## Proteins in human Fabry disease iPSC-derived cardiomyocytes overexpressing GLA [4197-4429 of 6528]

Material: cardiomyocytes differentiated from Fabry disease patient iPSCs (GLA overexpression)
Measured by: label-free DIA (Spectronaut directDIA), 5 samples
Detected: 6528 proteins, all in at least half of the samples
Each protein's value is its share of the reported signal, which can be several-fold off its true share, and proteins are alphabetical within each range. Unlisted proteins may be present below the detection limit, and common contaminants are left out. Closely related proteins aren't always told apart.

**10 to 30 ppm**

| Gene name | Name |
| --- | --- |
| AAR2 | Protein AAR2 homolog |
| AATF | Protein AATF |
| ABCB7 | Iron-sulfur clusters transporter ABCB7, mitochondrial |
| ACBD5 | Isoform of Q5T8D3, Acyl-CoA-binding domain-containing protein 5 |
| ACOT11 | Acyl-coenzyme A thioesterase 11 |
| ADO | 2-aminoethanethiol dioxygenase |
| AFG2B | ATPase family gene 2 protein homolog B |
| AHDC1 | Transcription factor Gibbin |
| AKT2 | RAC-beta serine/threonine-protein kinase |
| ALG1 | Chitobiosyldiphosphodolichol beta-mannosyltransferase |
| AP1G2 | AP-1 complex subunit gamma-like 2 |
| APPL2 | DCC-interacting protein 13-beta |
| ARAP3 | Arf-GAP with Rho-GAP domain, ANK repeat and PH domain-containing protein 3 |
| ARHGAP5 | Rho GTPase-activating protein 5 |
| ARHGEF10L | Rho guanine nucleotide exchange factor 10-like protein |
| ARHGEF12 | Rho guanine nucleotide exchange factor 12 |
| ASAP2 | Arf-GAP with SH3 domain, ANK repeat and PH domain-containing protein 2 |
| ASCC1 | Activating signal cointegrator 1 complex subunit 1 |
| ATG5 | Autophagy protein 5 |
| ATP6V0A2 | V-type proton ATPase 116 kDa subunit a 2 |
| B3GALT6 | Beta-1,3-galactosyltransferase 6 |
| BCR | Breakpoint cluster region protein |
| BTF3 | Transcription factor BTF3 |
| C5orf22 | UPF0489 protein C5orf22 |
| CALB2 | Calretinin |
| CAMK2G | Calcium/calmodulin-dependent protein kinase type II subunit gamma |
| CAMSAP1 | Calmodulin-regulated spectrin-associated protein 1 |
| CCDC12 | Coiled-coil domain-containing protein 12 |
| CCDC9 | Coiled-coil domain-containing protein 9 |
| CCN1 | CCN family member 1 |
| CCNK | Cyclin-K |
| CDC26 | Anaphase-promoting complex subunit CDC26 |
| CDC73 | Parafibromin |
| CDK13 | Cyclin-dependent kinase 13 |
| CENPV | Centromere protein V |
| CHDH | Choline dehydrogenase, mitochondrial |
| CHPF2 | Chondroitin sulfate glucuronyltransferase |
| CHTOP | Chromatin target of PRMT1 protein |
| CLCN6 | H(+)/Cl(-) exchange transporter 6 |
| CLIC6 | Chloride intracellular channel protein 6 |
| CMTR1 | Cap-specific mRNA (nucleoside-2'-O-)-methyltransferase 1 |
| CNOT11 | CCR4-NOT transcription complex subunit 11 |
| COA6 | Cytochrome c oxidase assembly factor 6 homolog |
| COG3 | Conserved oligomeric Golgi complex subunit 3 |
| COLEC12 | Collectin-12 |
| COMMD5 | COMM domain-containing protein 5 |
| COQ6 | Ubiquinone biosynthesis monooxygenase COQ6, mitochondrial |
| COQ8B | Atypical kinase COQ8B, mitochondrial |
| CORO6 | Coronin-6 |
| CREG1 | Protein CREG1 |
| CSNK1G2 | Casein kinase I isoform gamma-2 |
| CTR9 | RNA polymerase-associated protein CTR9 homolog |
| CWC15 | Spliceosome-associated protein CWC15 homolog |
| CXCL12 | Stromal cell-derived factor 1 |
| DBR1 | Lariat debranching enzyme |
| DENND10 | DENN domain-containing protein 10 |
| DESI1 | Desumoylating isopeptidase 1 |
| DNAJB5 | DnaJ homolog subfamily B member 5 |
| DNAJC25 | DnaJ homolog subfamily C member 25 |
| DNASE1L1 | Deoxyribonuclease-1-like 1 |
| DPF3 | Zinc finger protein DPF3 |
| DPP7 | Dipeptidyl peptidase 2 |
| DPY19L1 | Isoform of Q2PZI1, Probable C-mannosyltransferase DPY19L1 |
| ELP2 | Elongator complex protein 2 |
| EPB41L5 | Band 4.1-like protein 5 |
| ERGIC3 | Endoplasmic reticulum-Golgi intermediate compartment protein 3 |
| EVI5 | Ecotropic viral integration site 5 protein homolog |
| EXOSC3 | Exosome complex component RRP40 |
| EXOSC5 | Exosome complex component RRP46 |
| FADD | FAS-associated death domain protein |
| FAM120B | Constitutive coactivator of peroxisome proliferator-activated receptor gamma |
| FAM171A1 | Protein FAM171A1 |
| FAM91A1 | Protein FAM91A1 |
| FHIT | Bis(5'-adenosyl)-triphosphatase |
| FITM2 | Acyl-coenzyme A diphosphatase FITM2 |
| FMC1 | Protein FMC1 homolog |
| FRYL | Protein furry homolog-like |
| GABPA | GA-binding protein alpha chain |
| GBP1 | Guanylate-binding protein 1 |
| GCLM | Glutamate--cysteine ligase regulatory subunit |
| GLDC | Glycine dehydrogenase (decarboxylating), mitochondrial |
| GLTP | Glycolipid transfer protein |
| GOLGA7 | Golgin subfamily A member 7 |
| GRB10 | Growth factor receptor-bound protein 10 |
| GREM2 | Gremlin-2 |
| GTF3C2 | General transcription factor 3C polypeptide 2 |
| GTPBP10 | GTP-binding protein 10 |
| HDAC6 | Protein deacetylase HDAC6 |
| HLTF | Helicase-like transcription factor |
| HMOX1 | Heme oxygenase 1 |
| HPF1 | Histone PARylation factor 1 |
| HSD17B8 | (3R)-3-hydroxyacyl-CoA dehydrogenase |
| IKBKG | NF-kappa-B essential modulator |
| IMP3 | U3 small nucleolar ribonucleoprotein protein IMP3 |
| INPP1 | Inositol polyphosphate 1-phosphatase |
| INSR | Insulin receptor |
| INTS5 | Integrator complex subunit 5 |
| IPO8 | Importin-8 |
| ITGB3 | Integrin beta-3 |
| KATNAL1 | Katanin p60 ATPase-containing subunit A-like 1 |
| KCT2 | Keratinocyte-associated transmembrane protein 2 |
| KCTD15 | BTB/POZ domain-containing protein KCTD15 |
| KDM5B | Lysine-specific demethylase 5B |
| KLHL41 | Kelch-like protein 41 |
| LARS2 | Leucine--tRNA ligase, mitochondrial |
| LGALSL | Galectin-related protein |
| LGR4 | Leucine-rich repeat-containing G-protein coupled receptor 4 |
| LIG1 | DNA ligase 1 |
| LIMD1 | LIM domain-containing protein 1 |
| LRP1B | Low-density lipoprotein receptor-related protein 1B |
| LRRC32 | Transforming growth factor beta activator LRRC32 |
| LYAR | Cell growth-regulating nucleolar protein |
| MAK16 | Protein MAK16 homolog |
| MAP3K20 | Mitogen-activated protein kinase kinase kinase 20 |
| MAP3K4 | Mitogen-activated protein kinase kinase kinase 4 |
| MAPK8 | Mitogen-activated protein kinase 8 |
| MASP1 | Mannan-binding lectin serine protease 1 |
| MAZ | Myc-associated zinc finger protein |
| MCC | Colorectal mutant cancer protein |
| MCL1 | Induced myeloid leukemia cell differentiation protein Mcl-1 |
| ME3 | NADP-dependent malic enzyme, mitochondrial |
| MGAT1 | Alpha-1,3-mannosyl-glycoprotein 2-beta-N-acetylglucosaminyltransferase |
| MGME1 | Mitochondrial genome maintenance exonuclease 1 |
| MICALL1 | MICAL-like protein 1 |
| MOCS3 | Adenylyltransferase and sulfurtransferase MOCS3 |
| MPG | DNA-3-methyladenine glycosylase |
| MPHOSPH10 | U3 small nucleolar ribonucleoprotein protein MPP10 |
| MRI1 | Methylthioribose-1-phosphate isomerase |
| MRPL1 | Large ribosomal subunit protein uL1m |
| MRPS30 | Large ribosomal subunit protein mL65 |
| MTIF3 | Translation initiation factor IF-3, mitochondrial |
| NAA35 | N-alpha-acetyltransferase 35, NatC auxiliary subunit |
| NBN | Nibrin |
| NDUFC1 | NADH dehydrogenase [ubiquinone] 1 subunit C1, mitochondrial |
| NIP7 | 60S ribosome subunit biogenesis protein NIP7 homolog |
| NIPSNAP3B | Protein NipSnap homolog 3B |
| NMD3 | 60S ribosomal export protein NMD3 |
| NME6 | Nucleoside diphosphate kinase 6 |
| NOL6 | Nucleolar protein 6 |
| NOP9 | Nucleolar protein 9 |
| NOSIP | Nitric oxide synthase-interacting protein |
| NPPB | Natriuretic peptides B |
| NSUN4 | 5-cytosine rRNA methyltransferase NSUN4 |
| NTM | Neurotrimin |
| OGFOD3 | 2-oxoglutarate and iron-dependent oxygenase domain-containing protein 3 |
| OTUD6B | Deubiquitinase OTUD6B |
| PANX1 | Pannexin-1 |
| PAPPA | Pappalysin-1 |
| PARVB | Beta-parvin |
| PCBD2 | Pterin-4-alpha-carbinolamine dehydratase 2 |
| PDE5A | cGMP-specific 3',5'-cyclic phosphodiesterase |
| PDZD11 | PDZ domain-containing protein 11 |
| PEG10 | Retrotransposon-derived protein PEG10 |
| PEX11B | Peroxisomal membrane protein 11B |
| PEX5 | Peroxisomal targeting signal 1 receptor |
| PICK1 | PRKCA-binding protein |
| PIK3R4 | Phosphoinositide 3-kinase regulatory subunit 4 |
| PLCL1 | Inactive phospholipase C-like protein 1 |
| PLEKHA1 | Pleckstrin homology domain-containing family A member 1 |
| PLGRKT | Plasminogen receptor (KT) |
| PNPO | Pyridoxine-5'-phosphate oxidase |
| POLR2J | DNA-directed RNA polymerase II subunit RPB11-a |
| PPIP5K2 | Inositol hexakisphosphate and diphosphoinositol-pentakisphosphate kinase 2 |
| PPP2R1B | Serine/threonine-protein phosphatase 2A 65 kDa regulatory subunit A beta isoform |
| PRP4K | Serine/threonine-protein kinase PRP4 homolog |
| PSME3IP1 | PSME3-interacting protein |
| R3HCC1 | R3H and coiled-coil domain-containing protein 1 |
| RAB3GAP1 | Rab3 GTPase-activating protein catalytic subunit |
| RABEP2 | Rab GTPase-binding effector protein 2 |
| RBM5 | RNA-binding protein 5 |
| RCL1 | RNA 3'-terminal phosphate cyclase-like protein |
| REEP6 | Receptor expression-enhancing protein 6 |
| RGS3 | Regulator of G-protein signaling 3 |
| RNGTT | mRNA-capping enzyme |
| RPP25 | Ribonuclease P protein subunit p25 |
| RPS4Y1 | Small ribosomal subunit protein eS4, Y isoform 1 |
| RRAGA | Ras-related GTP-binding protein A |
| RRP7A | Ribosomal RNA-processing protein 7 homolog A |
| RYR2 | Ryanodine receptor 2 |
| SACS | Sacsin |
| SBNO1 | Protein strawberry notch homolog 1 |
| SCRN3 | Secernin-3 |
| SEC14L2 | SEC14-like protein 2 |
| SEL1L | Protein sel-1 homolog 1 |
| SERPINE1 | Plasminogen activator inhibitor 1 |
| SESTD1 | SEC14 domain and spectrin repeat-containing protein 1 |
| SETMAR | Histone-lysine N-methyltransferase SETMAR |
| SHROOM2 | Protein Shroom2 |
| SIRT5 | NAD-dependent protein deacylase sirtuin-5, mitochondrial |
| SLC35F6 | Solute carrier family 35 member F6 |
| SLC38A10 | Solute carrier family 38 member 10 |
| SLC38A7 | Sodium-coupled neutral amino acid transporter 7 |
| SLC7A6 | Y+L amino acid transporter 2 |
| SNTB1 | Beta-1-syntrophin |
| SNX16 | Sorting nexin-16 |
| SNX7 | Sorting nexin-7 |
| SOD3 | Extracellular superoxide dismutase [Cu-Zn] |
| SPATA20 | Spermatogenesis-associated protein 20 |
| SPC25 | Kinetochore protein Spc25 |
| SSH1 | Protein phosphatase Slingshot homolog 1 |
| STAM2 | Signal transducing adapter molecule 2 |
| STAMBP | STAM-binding protein |
| STX3 | Syntaxin-3 |
| SUFU | Suppressor of fused homolog |
| TAOK1 | Serine/threonine-protein kinase TAO1 |
| TARBP2 | RISC-loading complex subunit TARBP2 |
| TCEAL4 | Transcription elongation factor A protein-like 4 |
| TEX2 | Testis-expressed protein 2 |
| THOC3 | THO complex subunit 3 |
| THOC5 | THO complex subunit 5 |
| TIMM23 | Mitochondrial import inner membrane translocase subunit Tim23 |
| TMED3 | Transmembrane emp24 domain-containing protein 3 |
| TMEM222 | Transmembrane protein 222 |
| TMEM9B | Transmembrane protein 9B |
| TNRC6B | Trinucleotide repeat-containing gene 6B protein |
| TP53I11 | Tumor protein p53-inducible protein 11 |
| TRAF2 | TNF receptor-associated factor 2 |
| TRIM47 | E3 ubiquitin-protein ligase TRIM47 |
| TRIM56 | E3 ubiquitin-protein ligase TRIM56 |
| TRIR | Telomerase RNA component interacting RNase |
| TTC27 | Tetratricopeptide repeat protein 27 |
| UBE2G2 | Ubiquitin-conjugating enzyme E2 G2 |
| UBL7 | Ubiquitin-like protein 7 |
| UBXN4 | UBX domain-containing protein 4 |
| VPS37B | Vacuolar protein sorting-associated protein 37B |
| WDR11 | WD repeat-containing protein 11 |
| WDR43 | WD repeat-containing protein 43 |
| WDR75 | WD repeat-containing protein 75 |
| WWC3 | Protein WWC3 |
| XRN1 | 5'-3' exoribonuclease 1 |
| YPEL5 | Protein yippee-like 5 |
| ZFP36L2 | mRNA decay activator protein ZFP36L2 |
| ZMYM3 | Zinc finger MYM-type protein 3 |